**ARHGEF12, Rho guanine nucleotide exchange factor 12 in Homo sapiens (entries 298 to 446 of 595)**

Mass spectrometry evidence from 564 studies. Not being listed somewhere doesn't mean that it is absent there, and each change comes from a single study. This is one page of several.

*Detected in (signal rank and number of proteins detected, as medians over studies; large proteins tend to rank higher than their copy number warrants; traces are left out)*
* transplanted colon organoids: #3200 of 4700 (1 study)
* left ventricle: #3700 of 6200 (3 studies, 1100 to 4000)
* Huh7 cells: #4200 of 7900 (6 studies, 3700 to 4700)
* iPSC-derived midbrain dopaminergic neurons: #3900 of 6800 (2 studies, 3100 to 4700)
* QBI-293 cells: #4000 of 7000 (1 study)
* ovarian tumor: #4100 of 7300 (3 studies, 3500 to 5000)
* telencephalic organoids: #3700 of 5900 (1 study)
* A549 cells (Homo sapiens with Influenza B virus): #3500 of 5300 (1 study)
* U2OS cells: #4200 of 7600 (7 studies, 3300 to 5800)
* Jurkat cells: #4200 of 7600 (2 studies, 3200 to 5100)
* low-grade serous ovarian carcinoma cell lines: #3600 of 5500 (1 study)
* DAOY cells: #4100 of 7000 (1 study)
* intestinal epithelial cell monolayers: #3600 of 5500 (1 study)
* liver metastasis: #4100 of 7000 (1 study)
* COR-L24 cells: #4500 of 8500 (1 study)
* SNU-423 cells: #4000 of 6600 (1 study)
* LPS141 cells: #4400 of 8200 (1 study)
* neural progenitor cells: #4000 of 6700 (2 studies)
* bone marrow mesenchymal stromal cells: #3700 of 5800 (1 study)
* HaCaT cells (Homo sapiens with Human alphaherpesvirus 1): #3700 of 5800 (1 study)
* LNCaP cells: #4000 of 6400 (4 studies, 2300 to 4400)
* PNT1A cells: #3600 of 5300 (1 study)
* PANC-1 cells: #4000 of 6600 (5 studies, 780 to 4200)
* MEG-01 cells: #4200 of 7300 (2 studies, 3800 to 4700)
* Huh7 cells (Homo sapiens with Severe acute respiratory syndrome coronavirus 2): #4400 of 7600 (1 study)
* brain organoids (Homo sapiens with Oropouche virus): #3600 of 5200 (1 study)
* BLM cells: #4400 of 7700 (1 study)
* MCF-7 cells: #4500 of 7800 (11 studies, middle half 3900 to 5000)
* Flp-In 293 cells: #4400 of 7700 (1 study)
* Ewing sarcoma xenograft tumors (Homo sapiens with Mus musculus): #3800 of 5600 (1 study)
* EGI-1 cells: #3900 of 5800 (1 study)
* HMC3 cells: #4600 of 8100 (2 studies, 4400 to 4800)
* H1299 cells: #4400 of 7500 (2 studies, 4100 to 4700)
* MIA PaCa-2 cells: #4200 of 6900 (4 studies, 2500 to 4700)
* neural stem cells: #4700 of 8400 (2 studies, 4500 to 4900)
* gastric cancer cell lines: #4400 of 7500 (1 study)
* BE(2)-C cells: #4400 of 7400 (1 study)
* SK-MEL-147 cells: #4600 of 8000 (1 study)
* colorectal tumor: #4600 of 8000 (2 studies, 3700 to 5500)
* 22Rv1 cells: #4200 of 6700 (3 studies, 620 to 4200)
* melanoma cells: #4500 of 7400 (1 study)
* hepatic stellate cells: #4200 of 6400 (1 study)
* stem cell-derived cerebral organoids: #3900 of 5600 (1 study)
* OCI-Ly1 cells: #4600 of 7900 (1 study)
* colorectal cancer organoids: #4100 of 6200 (1 study)
* A431 cells: #4700 of 7900 (1 study)
* cultured adipocytes: #4100 of 6000 (1 study)
* A2780 cells: #4700 of 7600 (2 studies, 4300 to 5100)
* MCF10A cells: #4600 of 7300 (4 studies, 3600 to 5100)
* SK-MEL-2 cells: #4400 of 6600 (1 study)
* bone marrow plasma cells: #4200 of 5900 (1 study)
* iPSC-derived microglia: #4400 of 6700 (2 studies)
* HepG2 cells: #4900 of 8200 (8 studies, middle half 4100 to 5300)
* myocardium: #4200 of 6000 (1 study)
* U-87 MG cells: #4700 of 7400 (1 study)
* induced pluripotent stem cells: #4800 of 7800 (3 studies, 3800 to 5100)
* skin organoid epidermis: #4600 of 7100 (1 study)
* iPSC-derived cardiomyocytes: #5200 of 8800 (2 studies, 4300 to 6000)
* breast: #4700 of 7300 (1 study)
* SEM cells: #5000 of 8100 (1 study)
* Huh7 cells (Homo sapiens with SARS coronavirus): #4500 of 6500 (1 study)
* K029A cells: #4600 of 6600 (1 study)
* jejunal enteroids: #4700 of 6700 (1 study)
* T-REx-293 cells: #5400 of 8900 (1 study)
* glioma stem cells: #5200 of 8500 (2 studies, 3700 to 6800)
* SU.86.86 cells: #5200 of 7900 (1 study)
* NALM-6 cells: #5300 of 8100 (1 study)
* trophectoderm-like cells: #5500 of 8600 (1 study)

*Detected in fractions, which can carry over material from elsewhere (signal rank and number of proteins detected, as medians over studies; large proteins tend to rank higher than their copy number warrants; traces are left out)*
* angular gyrus, sarkosyl-insoluble fraction: #480 of 7500 (1 study)
* plasma cells, cell surface: #440 of 3500 (1 study)
* retinal pigment epithelium, mitochondria-enriched fraction: #720 of 4100 (1 study)
* cerebral cortex, microvessels: #960 of 6100 (1 study)
* fibroblasts, cytosol: #970 of 6100 (1 study)
* fibroblasts, organelles (Homo sapiens with Murine respirovirus): #1000 of 6700 (1 study)
* fibroblasts, cytosol (Homo sapiens with Murine respirovirus): #1000 of 5900 (1 study)
* fibroblasts, organelles: #1100 of 6700 (1 study)
* cerebral cortex, synaptoneurosomes: #1300 of 5400 (1 study)
* fibroblasts, nucleus: #1800 of 6600 (1 study)
* fibroblasts, nucleus (Homo sapiens with Murine respirovirus): #1900 of 6600 (1 study)

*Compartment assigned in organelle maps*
* cytosol, including cytoskeleton: HCC827 cells, NCI-H322 cells
* cytosol: NCI-H1568 cells, NCI-H2009 cells

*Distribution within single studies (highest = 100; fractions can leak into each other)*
* thyroid cancer cells 100, pleura cancer cell lines 96, large intestine cancer cell lines 73, stomach cancer cell lines 69, down to haematopoietic and lymphoid cancer cell lines 36
* ABC-1 cells 100, PC-3 cells 15
* T47D cells 100, BT-20 cells 96, HCC1419 cells 78, MDA-MB-157 cells 76, down to HCC38 cells 51
* foreskin fibroblasts 100, embryoid bodies 43, induced pluripotent stem cells 36
* HT-29 cells 100, RKO cells 60, induced pluripotent stem cells 33
* foreskin fibroblasts 100, embryoid bodies 50, embryonic stem cells 35
* foreskin fibroblasts 100, embryoid bodies 57, embryonic stem cells 37
* SK-MEL-1 cells 100, RPMI-7951 cells 87, A375 cells 87, SH-4 cells 69, down to G-361 cells 40
* TT cells 100, COR-L24 cells 48, SU.86.86 cells 24, KYSE-270 cells 4
* RPE1 cells 100, HEK293T cells 81, HCT116 cells 78, U2OS cells 49
* PLC/PRF/5 cells 100, HLE cells 77, SNU-387 cells 73, HLF cells 71, down to HuH-6 cells 28
* NCI-H1975 cells 100, NCI-H2030 cells 58, K562 cells 53, LPS141 cells 53, down to Jurkat cells 29
* AsPC-1 cells 100, PANC-1 cells 65, Panc 10.05 cells 34, MIA PaCa-2 cells 19, down to SW1990 cells 12
* PLC/PRF/5 cells 100, HLE cells 77, SNU-387 cells 72, HLF cells 71, down to PH5CM-LTb1 cells 23

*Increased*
* MDM2 knockout vs non-targeting control, both infected with SARS-CoV-2 [human A549 lung adenocarcinoma cells expressing ACE2 and H2B-mRFP, infected with SARS-CoV-2]: 1.5× (n=4)
* TGS1 knockdown vs control shRNA [human acute myeloid leukaemia cells]: quantified only in TGS1 knockdown (n=3)
* EBV infection (14 days) vs uninfected [primary B cells isolated from human peripheral blood and cultured]: 1.9× (n=3)
* EBV infection (28 days) vs uninfected [primary B cells isolated from human peripheral blood and cultured]: 1.9× (n=3)
* doxycycline-induced EWSR1-FLI1 knockdown vs untreated [human CHLA-10 Ewing sarcoma cells with doxycycline-inducible EWSR1-FLI1 shRNA]: 1.8× (n=3)
* cortical organoids (IDMA medium) vs undifferentiated iPSCs [10-week cortical organoids differentiated from human induced pluripotent stem cells vs human induced pluripotent stem cells (UCLiOO017-A-1 line)]: 11× (n=3)
* cortical organoids (BrainPhys medium) vs undifferentiated iPSCs [10-week cortical organoids differentiated from human induced pluripotent stem cells vs human induced pluripotent stem cells (UCLiOO017-A-1 line)]: 5.1× (n=3)
* 14 days of differentiation (PBS) vs undifferentiated [human neural stem cells differentiated in culture for 14 days vs human neural stem cells in culture]: 1.9× (n=3)
* embryoid body differentiation vs undifferentiated stem cells [embryoid bodies differentiated from human H9 embryonic stem cells vs human H9 embryonic stem cells]: 1.4× (n=3)
* embryoid body differentiation vs undifferentiated stem cells [embryoid bodies differentiated from human HS980 embryonic stem cells vs human HS980 embryonic stem cells]: 1.5× (n=3)
* gefitinib-resistant HCC827/GR vs parental HCC827 [human HCC827 lung adenocarcinoma cells]: 2× (n=3)
* Ngn2-induced neurons (18 days) vs hiPSCs [human hiPSC-derived Ngn2-induced neurons vs human hiPSCs]: 14× (n=2)
* day 1 vs day 0 of neuronal differentiation [H9 human embryonic stem cells differentiating into induced neurons by NGN2 induction]: 1.5× (n=2)
* day 2 vs day 0 of neuronal differentiation [H9 human embryonic stem cells differentiating into induced neurons by NGN2 induction]: 2.1× (n=2)
* day 4 vs day 0 of neuronal differentiation [H9 human embryonic stem cells differentiating into induced neurons by NGN2 induction]: 2.7× (n=2)
* day 6 vs day 0 of neuronal differentiation [H9 human embryonic stem cells differentiating into induced neurons by NGN2 induction]: 3× (n=2); this study has 3 more such comparisons
* 9 days of differentiation vs undifferentiated iPSCs [human iPSC-derived NGN2-induced glial-free excitatory neurons (igNeurons) differentiated from iPSCs]: 3× (n=3)
* day 15 vs day 9 of differentiation [human iPSC-derived NGN2-induced glial-free excitatory neurons (igNeurons) differentiated from iPSCs]: 1.9× (n=3)
* day 40 neurons vs undifferentiated iPSCs [human iPSC-derived NGN2-induced glial-free excitatory neurons (igNeurons) differentiated from iPSCs]: 4.6× (n=3)
* day 7 of neuronal induction vs undifferentiated iPSCs [human iPSC-derived cells carrying doxycycline-inducible NGN2, cultured feeder-free]: 2.3× (n=3)
* day 14 of neuronal induction vs undifferentiated iPSCs [human iPSC-derived cells carrying doxycycline-inducible NGN2, cultured feeder-free]: 3× (n=3)
* day 60 vs day 5 of maturation, wild type [human iPSC-derived cardiomyocytes]: 3.8× (n=3)
* day 60 vs day 5 of maturation, cTnC D65A mutant [human iPSC-derived cardiomyocytes]: 5× (n=3)
* iPSC-derived endothelial cells (day 21) vs undifferentiated iPSCs [human iPSC-derived endothelial cells vs human induced pluripotent stem cells]: 3.9× (n=3)
* day 17 of differentiation vs day 0 [human induced pluripotent stem cells differentiated into keratinocytes in culture]: 2.4× (n=5)
* day 3 of neuronal differentiation vs undifferentiated iPSCs [human KOLF2.1J iPSCs differentiated into neurons in culture]: 1.9× (n=5)
* day 7 of neuronal differentiation vs undifferentiated iPSCs [human KOLF2.1J iPSCs differentiated into neurons in culture]: 2.5× (n=5)
* day 10 of neuronal differentiation vs undifferentiated iPSCs [human KOLF2.1J iPSCs differentiated into neurons in culture]: 4.5× (n=5)
* day 14 of neuronal differentiation vs undifferentiated iPSCs [human KOLF2.1J iPSCs differentiated into neurons in culture]: 6.5× (n=5); this study has 2 more such comparisons
* day 13 of differentiation vs day 0 iPSCs [human Ff-I01 iPSCs differentiated into hepatocyte-like cells in 2D culture]: 1.5× (n=3)
* chronic BRAF-inhibitor resistant vs parental, both DMSO-treated [human K029A melanoma cells]: 1.8× (n=3)
* day 15 of differentiation vs day 0, wild type [human LUHMES cells differentiated towards neurons in culture]: 3.4× (n=3)
* Zika virus Pf13 (48 h) vs mock-infected [human primary myoblasts from quadriceps muscle]: quantified only in Pf13 48 h (n=3)
* IGF1 supplementation vs none, day 8 of differentiation [primary human myotubes differentiated in culture from skeletal muscle myoblasts in serum-free medium]: 1.8× (n=4)
* RMC-7977 (168 h) vs DMSO [human PANC-1 pancreatic cancer cells]: 2× (n=3)
* day 3 vs day 0 of neuronal induction, 2D culture [human ReNcell neural stem cells differentiated into neurons]: 1.5× (n=2)
* day 8 vs day 0 of neuronal induction, 2D culture [human ReNcell neural stem cells differentiated into neurons]: 1.7× (n=2)
* day 18 vs day 0 of neuronal induction, 2D culture [human ReNcell neural stem cells differentiated into neurons]: 1.7× (n=2)
* 8 days vs 0 min of differentiation [human pluripotent stem cells differentiating into cerebral organoids]: 1.8× (n=4)
* H2O2 (5 min) vs untreated [chromatin fraction of human U2OS cells]: 2× (n=4)
* H2O2 (20 min) vs untreated [chromatin fraction of human U2OS cells]: 1.9× (n=4)
* H2O2 (60 min) vs untreated [chromatin fraction of human U2OS cells]: 1.6× (n=4)

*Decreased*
* CR-1-31-B (10 nM, 36 h) vs DMSO [human A375 melanoma cells]: 2.1× (n=4)
* CR-1-31-B (10 nM, 36 h) vs DMSO [BRAF-inhibitor-resistant human A375R melanoma cells selected with PLX4032]: 1.7× (n=4)
* tubercidin vs DMSO, SARS-CoV infected [human A549-ACE2 cells]: 1.5× (n=4)
* tubercidin vs DMSO, SARS-CoV-2 infected [human A549-ACE2 cells]: 1.8× (n=4)
* c9+FTLD-TDP vs healthy control [brain tissue from human donors]: 2.1× (n=10)
* alpha variant SARS-CoV-2 (7 days) vs not infected [human Calu-3 lung adenocarcinoma cells]: 1.3× (n=3)
* toxic epidermal necrolysis vs healthy skin [pan-cytokeratin-positive keratinocytes laser-microdissected from FFPE skin biopsies of people]: 2.4× (n=5)
* FLAG-UPF3A overexpression vs wild type [human HEK293 cells]: quantified only in wild type (n=4)
* cysteine-free medium vs complete medium (24 h) [human HEK293T cells]: 1.7× (n=4)
* HCMV infection (48 h) vs mock, in wild-type cells [human HFF-1 foreskin fibroblasts]: 1.6× (n=4)
* HCMV infection (72 h) vs mock, in wild-type cells [human HFF-1 foreskin fibroblasts]: 1.6× (n=4)
* HCMV infection (72 h) vs mock, in ZAP knockout cells [human HFF-1 foreskin fibroblasts]: 1.6× (n=4)